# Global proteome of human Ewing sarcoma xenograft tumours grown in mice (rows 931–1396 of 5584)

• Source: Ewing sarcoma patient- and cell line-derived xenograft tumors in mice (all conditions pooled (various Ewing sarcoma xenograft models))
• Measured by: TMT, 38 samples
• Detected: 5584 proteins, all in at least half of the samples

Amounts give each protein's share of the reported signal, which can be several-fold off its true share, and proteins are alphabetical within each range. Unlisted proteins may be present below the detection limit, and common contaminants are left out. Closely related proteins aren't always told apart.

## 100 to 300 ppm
• Alpha-aminoadipic semialdehyde synthase, mitochondrial (AASS)
• ATP-binding cassette sub-family F member 2 (ABCF2)
• Monoacylglycerol lipase ABHD6 (ABHD6)
• Acetyl-CoA acetyltransferase, cytosolic (ACAT2)
• Cytosolic acyl coenzyme A thioester hydrolase (ACOT7)
• Peroxisomal acyl-coenzyme A oxidase 1 (ACOX1)
• Fatty acid CoA ligase Acsl3 (ACSL3)
• Alpha-adducin (ADD1)
• Adenosine kinase (ADK)
• Activity-dependent neuroprotector homeobox protein (ADNP)
• Acylglycerol kinase, mitochondrial (AGK)
• Activator of 90 kDa heat shock protein ATPase homolog 1 (AHSA1)
• Aminoacyl tRNA synthase complex-interacting multifunctional protein 1 (AIMP1)
• Aminoacyl tRNA synthase complex-interacting multifunctional protein 2 (AIMP2)
• Adenylate kinase isoenzyme 1 (AK1)
• Aldo-keto reductase family 1 member B10 (AKR1B10)
• Aldehyde dehydrogenase family 3 member A2 (ALDH3A2)
• Succinate-semialdehyde dehydrogenase, mitochondrial (ALDH5A1)
• Fructose-bisphosphate aldolase C (ALDOC)
• Ankyrin repeat domain-containing protein 17 (ANKRD17)
• Annexin A11 (ANXA11)
• Annexin A4 (ANXA4)
• AP-1 complex subunit beta-1 (AP1B1)
• AP-1 complex subunit gamma-1 (AP1G1)
• AP-2 complex subunit mu (AP2M1)
• AP-3 complex subunit delta-1 (AP3D1)
• RNA helicase aquarius (AQR)
• ADP-ribosylation factor 5 (ARF5)
• Rho GTPase-activating protein 17 (ARHGAP17)
• Rho GTPase-activating protein 4 (ARHGAP4)
• Rho GDP-dissociation inhibitor 2 (ARHGDIB)
• AT-rich interactive domain-containing protein 1A (ARID1A)
• ADP-ribosylation factor-like protein 1 (ARL1)
• ADP-ribosylation factor-like protein 8B (ARL8B)
• Actin-related protein 2/3 complex subunit 1A (ARPC1A)
• Asparagine synthetase [glutamine-hydrolyzing] (ASNS)
• Endoplasmic reticulum transmembrane helix translocase (ATP13A1)
• Sodium/potassium-transporting ATPase subunit beta-3 (ATP1B3)
• V-type proton ATPase subunit C 1 (ATP6V1C1)
• Transcriptional regulator ATRX (ATRX)
• Barrier-to-autointegration factor (BANF1)
• B-cell receptor-associated protein 31 (BCAP31)
• Branched-chain-amino-acid aminotransferase, cytosolic (BCAT1)
• Dual E2 ubiquitin-conjugating enzyme/E3 ubiquitin-protein ligase BIRC6 (BIRC6)
• 3'(2'),5'-bisphosphate nucleotidase 1 (BPNT1)
• Bystin (BYSL)
• eIF5-mimic protein 1 (BZW2)
• Protein Njmu-R1 (C17orf75)
• Calcium-dependent secretion activator 2 (CADPS2)
• Caldesmon (CALD1)
• Calpain small subunit 1 (CAPNS1)
• Calcium-regulated heat-stable protein 1 (CARHSP1)
• Cysteine--tRNA ligase, cytoplasmic (CARS1)
• Caveolin-1 (CAV1)
• PAT complex subunit CCDC47 (CCDC47)
• CD2 antigen cytoplasmic tail-binding protein 2 (CD2BP2)
• Parafibromin (CDC73)
• Cyclin-dependent kinase 11B (CDK11B)
• CCAAT/enhancer-binding protein zeta (CEBPZ)
• MICOS complex subunit MIC19 (CHCHD3)
• Charged multivesicular body protein 4b (CHMP4B)
• Cysteine and histidine-rich domain-containing protein 1 (CHORDC1)
• Cold-inducible RNA-binding protein (CIRBP)
• Creatine kinase M-type (CKM)
• CLIP-associating protein 2 (CLASP2)
• ATP-dependent clpX-like chaperone, mitochondrial (CLPX)
• Clathrin light chain A (CLTA)
• Clustered mitochondria protein homolog (CLUH)
• UMP-CMP kinase (CMPK1)
• 2',3'-cyclic-nucleotide 3'-phosphodiesterase (CNP)
• Protein canopy homolog 2 (CNPY2)
• Bifunctional coenzyme A synthase (COASY)
• Collagen alpha-2(I) chain (COL1A2)
• COP9 signalosome complex subunit 3 (COPS3)
• Coronin-1A (CORO1A)
• Coronin-1B (CORO1B)
• Cytochrome c oxidase subunit 5B, mitochondrial (COX5B)
• Copine-1 (CPNE1)
• Cleavage and polyadenylation specificity factor subunit 6 (CPSF6)
• Carnitine O-palmitoyltransferase 2, mitochondrial (CPT2)
• Probable serine carboxypeptidase CPVL (CPVL)
• Crk-like protein (CRKL)
• Quinone oxidoreductase (CRYZ)
• Tyrosine-protein kinase CSK (CSK)
• Casein kinase II subunit beta (CSNK2B)
• Cystatin-B (CSTB)
• Catenin beta-1 (CTNNB1)
• Cathepsin D (CTSD)
• Src substrate cortactin (CTTN)
• Cullin-2 (CUL2)
• Cullin-3 (CUL3)
• Cytochrome c (CYCS)
• Lanosterol 14-alpha demethylase (CYP51A1)
• Aspartate--tRNA ligase, mitochondrial (DARS2)
• DAZ-associated protein 1 (DAZAP1)
• m7GpppX diphosphatase (DCPS)
• D-dopachrome decarboxylase (DDT)
• ATP-dependent RNA helicase DDX19A (DDX19A)
• ATP-dependent RNA helicase DDX24 (DDX24)
• ATP-dependent RNA helicase DDX42 (DDX42)
• ATP-dependent RNA helicase DDX54 (DDX54)
• Density-regulated protein (DENR)
• ATP-dependent DNA/RNA helicase DHX36 (DHX36)
• Exosome complex exonuclease RRP44 (DIS3)
• Dihydrolipoyllysine-residue acetyltransferase component of pyruvate dehydrogenase complex, mitochondrial (DLAT)
• Dynein axonemal assembly factor 5 (DNAAF5)
• DnaJ homolog subfamily B member 1 (DNAJB1)
• DnaJ homolog subfamily C member 8 (DNAJC8)
• DnaJ homolog subfamily C member 9 (DNAJC9)
• Dihydropyrimidinase-related protein 3 (DPYSL3)
• Developmentally-regulated GTP-binding protein 1 (DRG1)
• Thymidylate kinase (DTYMK)
• Deoxyuridine 5'-triphosphate nucleotidohydrolase, mitochondrial (DUT)
• Cytoplasmic dynein 1 intermediate chain 2 (DYNC1I2)
• Enhancer of mRNA-decapping protein 4 (EDC4)
• Eukaryotic translation initiation factor 1A, Y-chromosomal (EIF1AY)
• Translation initiation factor eIF2B subunit alpha (EIF2B1)
• Eukaryotic translation initiation factor 3 subunit F (EIF3F)
• Eukaryotic translation initiation factor 3 subunit K (EIF3K)
• Eukaryotic initiation factor 4A-II (EIF4A2)
• Zinc phosphodiesterase ELAC protein 2 (ELAC2)
• Elongin-B (ELOB)
• Emerin (EMD)
• Echinoderm microtubule-associated protein-like 4 (EML4)
• Protein enabled homolog (ENAH)
• Epidermal growth factor receptor substrate 15-like 1 (EPS15L1)
• Endoplasmic reticulum resident protein 44 (ERP44)
• Electron transfer flavoprotein subunit beta (ETFB)
• Exocyst complex component 4 (EXOC4)
• Exosome complex component RRP45 (EXOSC9)
• Acyl-CoA 6-desaturase (FADS2)
• FAS-associated factor 2 (FAF2)
• Farnesyl pyrophosphate synthase (FDPS)
• Peptidyl-prolyl cis-trans isomerase FKBP3 (FKBP3)
• Protein flightless-1 homolog (FLII)
• Ferritin heavy chain (FTH1)
• Alpha-ketoglutarate-dependent dioxygenase FTO (FTO)
• pre-rRNA 2'-O-ribose RNA methyltransferase FTSJ3 (FTSJ3)
• Ras GTPase-activating protein-binding protein 2 (G3BP2)
• Galactokinase (GALK1)
• GTPase-activating protein and VPS9 domain-containing protein 1 (GAPVD1)
• Glutamine amidotransferase-like class 1 domain-containing protein 3B, mitochondrial (GATD3B)
• Golgi-specific brefeldin A-resistance guanine nucleotide exchange factor 1 (GBF1)
• Rab GDP dissociation inhibitor alpha (GDI1)
• ATPase GET3 (GET3)
• Glutaminase kidney isoform, mitochondrial (GLS)
• Guanine nucleotide-binding protein G(s) subunit alpha isoforms XLas (GNAS)
• Guanine nucleotide-binding protein-like 1 (GNL1)
• Golgin subfamily A member 3 (GOLGA3)
• Golgin subfamily B member 1 (GOLGB1)
• Golgi phosphoprotein 3 (GOLPH3)
• Phospholipid hydroperoxide glutathione peroxidase GPX4 (GPX4)
• Glyoxylate reductase/hydroxypyruvate reductase (GRHPR)
• Glutathione synthetase (GSS)
• Glutathione S-transferase Mu 4 (GSTM4)
• GTP-binding protein 1 (GTPBP1)
• Histone H3.3 (H3-3A)
• Histone H3.2 (H3C15)
• Very-long-chain (3R)-3-hydroxyacyl-CoA dehydratase 3 (HACD3)
• Histone acetyltransferase type B catalytic subunit (HAT1)
• Hemoglobin subunit delta (HBD)
• Probable E3 ubiquitin-protein ligase HERC4 (HERC4)
• Hexokinase-2 (HK2)
• High mobility group protein HMG-I/HMG-Y (HMGA1)
• Hydroxymethylglutaryl-CoA synthase, cytoplasmic (HMGCS1)
• Non-histone chromosomal protein HMG-14 (HMGN1)
• Heterogeneous nuclear ribonucleoprotein A/B (HNRNPAB)
• Heterogeneous nuclear ribonucleoprotein H2 (HNRNPH2)
• Very-long-chain 3-oxoacyl-CoA reductase (HSD17B12)
• Hydroxysteroid dehydrogenase-like protein 2 (HSDL2)
• Heat shock 70 kDa protein 14 (HSPA14)
• Heat shock 70 kDa protein 4L (HSPA4L)
• Hsp70-binding protein 1 (HSPBP1)
• Basement membrane-specific heparan sulfate proteoglycan core protein (HSPG2)
• 17S U2 SnRNP complex component HTATSF1 (HTATSF1)
• Huntingtin (HTT)
• Isocitrate dehydrogenase [NAD] subunit alpha, mitochondrial (IDH3A)
• Protein Red (IK)
• Integrin-linked kinase-associated serine/threonine phosphatase 2C (ILKAP)
• Inverted formin-2 (INF2)
• Ras GTPase-activating-like protein IQGAP2 (IQGAP2)
• Inositol-3-phosphate synthase 1 (ISYNA1)
• Inosine triphosphate pyrophosphatase (ITPA)
• Lysine-specific histone demethylase 1A (KDM1A)
• Lysine-specific demethylase 3B (KDM3B)
• Kinesin-like protein KIF11 (KIF11)
• Kinesin-like protein KIF2A (KIF2A)
• Chromosome-associated kinesin KIF4A (KIF4A)
• Importin subunit alpha-3 (KPNA4)
• Keratin, type I cytoskeletal 19 (KRT19)
• Keratin, type II cytoskeletal 7 (KRT7)
• Ribosomal biogenesis protein LAS1L (LAS1L)
• DNA ligase 1 (LIG1)
• DNA ligase 3 (LIG3)
• LIM domain and actin-binding protein 1 (LIMA1)
• Vesicular integral-membrane protein VIP36 (LMAN2)
• Leucine-rich repeat-containing protein 47 (LRRC47)
• Leucine-rich repeat flightless-interacting protein 1 (LRRFIP1)
• U6 snRNA-associated Sm-like protein LSm7 (LSM7)
• Alpha-mannosidase 2 (MAN2A1)
• Mesencephalic astrocyte-derived neurotrophic factor (MANF)
• Dual specificity mitogen-activated protein kinase kinase 2 (MAP2K2)
• Mitogen-activated protein kinase 1 (MAPK1)
• MARCKS-related protein (MARCKSL1)
• Methionine adenosyltransferase 2 subunit beta (MAT2B)
• Methylcrotonoyl-CoA carboxylase beta chain, mitochondrial (MCCC2)
• Mini-chromosome maintenance complex-binding protein (MCMBP)
• Malignant T-cell-amplified sequence 1 (MCTS1)
• NAD-dependent malic enzyme, mitochondrial (ME2)
• Methionine aminopeptidase 2 (METAP2)
• Transport and Golgi organization protein 1 homolog (MIA3)
• Malectin (MLEC)
• MMS19 nucleotide excision repair protein homolog (MMS19)
• Methylmalonyl-CoA mutase, mitochondrial (MMUT)
• Protein MON2 homolog (MON2)
• Helicase MOV-10 (MOV10)
• Mannose-6-phosphate isomerase (MPI)
• Double-strand break repair protein MRE11 (MRE11)
• Large ribosomal subunit protein mL39 (MRPL39)
• mRNA turnover protein 4 homolog (MRTO4)
• Metastasis-associated protein MTA1 (MTA1)
• Mitochondrial carrier homolog 2 (MTCH2)
• Serine/threonine-protein kinase mTOR (MTOR)
• Methionine synthase (MTR)
• Myosin-4 (MYH4)
• Myosin regulatory light chain 11 (MYL11)
• Myosin light polypeptide 6 (MYL6)
• Unconventional myosin-Id (MYO1D)
• N-alpha-acetyltransferase 50 (NAA50)
• Nicotinamide phosphoribosyltransferase (NAMPT)
• N-acetylneuraminate-9-phosphate synthase (NANS)
• Nucleosome assembly protein 1-like 4 (NAP1L4)
• Alpha-soluble NSF attachment protein (NAPA)
• Nicotinate phosphoribosyltransferase (NAPRT)
• NBAS subunit of NRZ tethering complex (NBAS)
• Condensin complex subunit 3 (NCAPG)
• NADH dehydrogenase [ubiquinone] 1 alpha subcomplex subunit 5 (NDUFA5)
• NADH dehydrogenase [ubiquinone] 1 beta subcomplex subunit 10 (NDUFB10)
• NADH dehydrogenase [ubiquinone] iron-sulfur protein 3, mitochondrial (NDUFS3)
• NADH dehydrogenase [ubiquinone] flavoprotein 1, mitochondrial (NDUFV1)
• NADH dehydrogenase [ubiquinone] flavoprotein 2, mitochondrial (NDUFV2)
• Negative elongation factor B (NELFB)
• NHL repeat-containing protein 2 (NHLRC2)
• Protein NipSnap homolog 2 (NIPSNAP2)
• Omega-amidase NIT2 (NIT2)
• Neurolysin, mitochondrial (NLN)
• Nucleoside diphosphate kinase A (NME1)
• Nucleolar complex protein 2 homolog (NOC2L)
• Nucleolar complex protein 3 homolog (NOC3L)
• Nuclear protein localization protein 4 homolog (NPLOC4)
• NSFL1 cofactor p47 (NSFL1C)
• Cleavage and polyadenylation specificity factor subunit 5 (NUDT21)
• ADP-sugar pyrophosphatase (NUDT5)
• Nuclear pore complex protein Nup153 (NUP153)
• Nuclear pore complex protein Nup160 (NUP160)
• Nucleoporin NUP188 (NUP188)
• Nuclear pore complex protein Nup214 (NUP214)
• Nucleoporin p54 (NUP54)
• Nuclear pore glycoprotein p62 (NUP62)
• Nuclear RNA export factor 1 (NXF1)
• 2'-5'-oligoadenylate synthase 3 (OAS3)
• UDP-N-acetylglucosamine--peptide N-acetylglucosaminyltransferase 110 kDa subunit (OGT)
• Olfactomedin-like protein 3 (OLFML3)
• Oxysterol-binding protein-related protein 8 (OSBPL8)
• Prolyl 4-hydroxylase subunit alpha-1 (P4HA1)
• Polyadenylate-binding protein 4 (PABPC4)
• Polyadenylate-binding protein 2 (PABPN1)
• Platelet-activating factor acetylhydrolase IB subunit alpha1 (PAFAH1B3)
• Poly(A) polymerase alpha (PAPOLA)
• Protein polybromo-1 (PBRM1)
• Protein-L-isoaspartate(D-aspartate) O-methyltransferase (PCMT1)
• Prenylcysteine oxidase 1 (PCYOX1)
• Programmed cell death protein 4 (PDCD4)
• Programmed cell death protein 5 (PDCD5)
• Proline-, glutamic acid- and leucine-rich protein 1 (PELP1)
• Prefoldin subunit 2 (PFDN2)
• Prefoldin subunit 5 (PFDN5)
• Profilin-2 (PFN2)
• Serine/threonine-protein phosphatase PGAM5, mitochondrial (PGAM5)
• 6-phosphogluconolactonase (PGLS)
• Phosphopentomutase (PGM2)
• Phosphoacetylglucosamine mutase (PGM3)
• Presequence protease, mitochondrial (PITRM1)
• Serine/threonine-protein kinase N2 (PKN2)
• Phospholipase A-2-activating protein (PLAA)
• 1-phosphatidylinositol 4,5-bisphosphate phosphodiesterase gamma-1 (PLCG1)
• Procollagen-lysine,2-oxoglutarate 5-dioxygenase 1 (PLOD1)
• Pyridoxal phosphate homeostasis protein (PLPBP)
• Plastin-3 (PLS3)
• Mitochondrial-processing peptidase subunit alpha (PMPCA)
• Mitochondrial-processing peptidase subunit beta (PMPCB)
• Polyribonucleotide nucleotidyltransferase 1, mitochondrial (PNPT1)
• Protein O-glucosyltransferase 3 (POGLUT3)
• DNA-directed RNA polymerase I subunit RPA1 (POLR1A)
• DNA-directed RNA polymerase I subunit RPA2 (POLR1B)
• DNA-directed RNA polymerases I, II, and III subunit RPABC1 (POLR2E)
• Ribonucleases P/MRP protein subunit POP1 (POP1)
• Inorganic pyrophosphatase 2, mitochondrial (PPA2)
• Amidophosphoribosyltransferase (PPAT)
• Protein phosphatase methylesterase 1 (PPME1)
• Protein phosphatase 1 regulatory subunit 7 (PPP1R7)
• Serine/threonine-protein phosphatase 2A 56 kDa regulatory subunit delta isoform (PPP2R5D)
• Serine/threonine-protein phosphatase 4 regulatory subunit 3A (PPP4R3A)
• Serine/threonine-protein phosphatase 5 (PPP5C)
• Phosphatidylinositol 3,4,5-trisphosphate-dependent Rac exchanger 1 protein (PREX1)
• cAMP-dependent protein kinase catalytic subunit alpha (PRKACA)
• cAMP-dependent protein kinase type I-alpha regulatory subunit (PRKAR1A)
• Serine/threonine-protein kinase PRP4 homolog (PRP4K)
• Protein PRRC2A (PRRC2A)
• Peroxiredoxin-like 2A (PRXL2A)
• Proteasome subunit beta type-3 (PSMB3)
• Proteasome subunit beta type-4 (PSMB4)
• Proteasome subunit beta type-5 (PSMB5)
• 26S proteasome non-ATPase regulatory subunit 14 (PSMD14)
• 26S proteasome non-ATPase regulatory subunit 4 (PSMD4)
• 26S proteasome non-ATPase regulatory subunit 7 (PSMD7)
• 26S proteasome non-ATPase regulatory subunit 8 (PSMD8)
• Inactive tyrosine-protein kinase 7 (PTK7)
• Parathymosin (PTMS)
• Tyrosine-protein phosphatase non-receptor type 1 (PTPN1)
• Tyrosine-protein phosphatase non-receptor type 11 (PTPN11)
• Ras-related protein Rab-10 (RAB10)
• Ras-related protein Rab-18 (RAB18)
• Rab3 GTPase-activating protein non-catalytic subunit (RAB3GAP2)
• Ras-related protein Rab-6A (RAB6A)
• Rab GTPase-binding effector protein 1 (RABEP1)
• Rab GTPase-activating protein 1 (RABGAP1)
• Ras-related C3 botulinum toxin substrate 1 (RAC1)
• Double-strand-break repair protein rad21 homolog (RAD21)
• Ras-related protein Ral-A (RALA)
• Ran-binding protein 3 (RANBP3)
• RNA-binding protein 10 (RBM10)
• RNA-binding protein 25 (RBM25)
• RNA-binding protein 27 (RBM27)
• RNA-binding protein 28 (RBM28)
• RNA-binding protein 4 (RBM4)
• Regulator of chromosome condensation (RCC1)
• REST corepressor 1 (RCOR1)
• Replication factor C subunit 1 (RFC1)
• Replication factor C subunit 2 (RFC2)
• Replication factor C subunit 4 (RFC4)
• 2-iminobutanoate/2-iminopropanoate deaminase (RIDA)
• Telomere-associated protein RIF1 (RIF1)
• E3 ubiquitin-protein ligase BRE1A (RNF20)
• E3 ubiquitin-protein ligase BRE1B (RNF40)
• Rho-associated protein kinase 2 (ROCK2)
• RNA polymerase II-associated protein 3 (RPAP3)
• Ribosome production factor 2 homolog (RPF2)
• Large ribosomal subunit protein eL22 (RPL22)
• Large ribosomal subunit protein uL24 (RPL26)
• Large ribosomal subunit protein P1 (RPLP1)
• Regulation of nuclear pre-mRNA domain-containing protein 2 (RPRD2)
• Small ribosomal subunit protein uS19 (RPS15)
• Small ribosomal subunit protein uS10 (RPS20)
• Small ribosomal subunit protein eS26 (RPS26)
• Remodeling and spacing factor 1 (RSF1)
• RNA polymerase-associated protein RTF1 homolog (RTF1)
• Protein S100-A11 (S100A11)
• Phosphatidylinositol-3-phosphatase SAC1 (SACM1L)
• Deoxynucleoside triphosphate triphosphohydrolase SAMHD1 (SAMHD1)
• Histone deacetylase complex subunit SAP18 (SAP18)
• SAP domain-containing ribonucleoprotein (SARNP)
• Serine--tRNA ligase, mitochondrial (SARS2)
• Sec1 family domain-containing protein 1 (SCFD1)
• Sterol carrier protein 2 (SCP2)
• Protein scribble homolog (SCRIB)
• Succinate dehydrogenase [ubiquinone] iron-sulfur subunit, mitochondrial (SDHB)
• Protein SEC13 homolog (SEC13)
• Protein transport protein Sec16A (SEC16A)
• Vesicle-trafficking protein SEC22b (SEC22B)
• Protein transport protein Sec23A (SEC23A)
• Serpin B6 (SERPINB6)
• Antithrombin-III (SERPINC1)
• Sideroflexin-1 (SFXN1)
• Small glutamine-rich tetratricopeptide repeat-containing protein alpha (SGTA)
• Adapter SH3BGRL (SH3BGRL)
• Endophilin-A2 (SH3GL1)
• Paired amphipathic helix protein Sin3a (SIN3A)
• Superkiller complex protein 2 (SKIC2)
• Mitochondrial 2-oxoglutarate/malate carrier protein (SLC25A11)
• Electrogenic aspartate/glutamate antiporter SLC25A12, mitochondrial (SLC25A12)
• Mitochondrial adenyl nucleotide antiporter SLC25A24 (SLC25A24)
• SRA stem-loop-interacting RNA-binding protein, mitochondrial (SLIRP)
• STE20-like serine/threonine-protein kinase (SLK)
• SWI/SNF-related matrix-associated actin-dependent regulator of chromatin subfamily A member 1 (SMARCA1)
• Spermine synthase (SMS)
• U5 small nuclear ribonucleoprotein 40 kDa protein (SNRNP40)
• U1 small nuclear ribonucleoprotein A (SNRPA)
• U2 small nuclear ribonucleoprotein B'' (SNRPB2)
• Small nuclear ribonucleoprotein Sm D1 (SNRPD1)
• NHP2-like protein 1 (SNU13)
• SNW domain-containing protein 1 (SNW1)
• Sorting nexin-1 (SNX1)
• Sorting nexin-5 (SNX5)
• Sorting nexin-6 (SNX6)
• Spartin (SPART)
• Sorcin (SRI)
• Spermidine synthase (SRM)
• Signal recognition particle receptor subunit alpha (SRPRA)
• Signal recognition particle receptor subunit beta (SRPRB)
• Serine/arginine-rich splicing factor 5 (SRSF5)
• Serine/arginine-rich splicing factor 7 (SRSF7)
• Translocon-associated protein subunit alpha (SSR1)
• Activated RNA polymerase II transcriptional coactivator p15 (SUB1)
• Succinate--CoA ligase [ADP/GDP-forming] subunit alpha, mitochondrial (SUCLG1)
• SURP and G-patch domain-containing protein 2 (SUGP2)
• Small ubiquitin-related modifier 3 (SUMO3)
• SUN domain-containing protein 2 (SUN2)
• Transcription elongation factor SPT6 (SUPT6H)
• Surfeit locus protein 4 (SURF4)
• F-box-like/WD repeat-containing protein TBL1XR1 (TBL1XR1)
• Transcription elongation regulator 1 (TCERG1)
• Testis-expressed protein 10 (TEX10)
• Transcription factor A, mitochondrial (TFAM)
• THO complex subunit 2 (THOC2)
• THO complex subunit 5 (THOC5)
• Nucleolysin TIAR (TIAL1)
• Triokinase/FMN cyclase (TKFC)
• Transmembrane protein 43 (TMEM43)
• Tropomodulin-3 (TMOD3)
• Transportin-2 (TNPO2)
• Transportin-3 (TNPO3)
• Torsin-1A-interacting protein 1 (TOR1AIP1)
• Tumor protein D54 (TPD52L2)
• Tripeptidyl-peptidase 2 (TPP2)
• Transformer-2 protein homolog beta (TRA2B)
• E3 ubiquitin-protein ligase TRIP12 (TRIP12)
• tRNA methyltransferase 10 homolog C (TRMT10C)
• Translin (TSN)
• Tubulin alpha-1C chain (TUBA1C)
• Tubulin beta-4A chain (TUBB4A)
• Tubulin beta-6 chain (TUBB6)
• Gamma-tubulin complex component 2 (TUBGCP2)
• Twinfilin-1 (TWF1)
• Twinfilin-2 (TWF2)
• Splicing factor U2AF 35 kDa subunit (U2AF1)
• NEDD8-activating enzyme E1 catalytic subunit (UBA3)
• Ubiquitin-associated protein 2-like (UBAP2L)
• Ubiquitin-conjugating enzyme E2 K (UBE2K)
• Ubiquitin-conjugating enzyme E2 L3 (UBE2L3)
• NEDD8-conjugating enzyme Ubc12 (UBE2M)
• Ubiquitin-conjugating enzyme E2 N (UBE2N)
• (E3-independent) E2 ubiquitin-conjugating enzyme (UBE2O)
• Ubiquitin-protein ligase E3A (UBE3A)
• Putative E3 ubiquitin-protein ligase UBR7 (UBR7)
• Ubiquitin carboxyl-terminal hydrolase isozyme L5 (UCHL5)
• E3 ubiquitin-protein ligase UHRF1 (UHRF1)
• Cytochrome b-c1 complex subunit 7 (UQCRB)
• Cytochrome b-c1 complex subunit Rieske, mitochondrial (UQCRFS1)
• Ubiquitin carboxyl-terminal hydrolase 24 (USP24)
• U3 small nucleolar RNA-associated protein 14 homolog A (UTP14A)
• Vesicle-associated membrane protein-associated protein A (VAPA)
• Vesicle-associated membrane protein-associated protein B/C (VAPB)
• Synaptic vesicle membrane protein VAT-1 homolog (VAT1)
• Protein virilizer homolog (VIRMA)
• Vacuolar protein sorting-associated protein 26A (VPS26A)
• Vacuolar protein sorting-associated protein 29 (VPS29)
• Serine/threonine-protein kinase VRK1 (VRK1)
• Tryptophan--tRNA ligase, cytoplasmic (WARS1)
• WASH complex subunit 5 (WASHC5)
• WD repeat-containing protein 5 (WDR5)
• Y-box-binding protein 3 (YBX3)
• YLP motif-containing protein 1 (YLPM1)
• Zinc finger CCCH domain-containing protein 15 (ZC3H15)
• Zinc finger RNA-binding protein (ZFR)
• Zinc finger protein 638 (ZNF638)